Xenopus tropicalis gart – Trifunctional purine biosynthetic protein adenosine-3 [A0A6I8RNQ3]

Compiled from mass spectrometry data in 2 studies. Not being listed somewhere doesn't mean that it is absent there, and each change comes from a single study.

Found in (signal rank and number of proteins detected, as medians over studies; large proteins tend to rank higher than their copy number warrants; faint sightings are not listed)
embryo; #270 of 1900 (1 study)
toe tip with claw; #700 of 2100 (1 study)
toe tip; #880 of 2300 (1 study)
back skin; #900 of 2100 (1 study)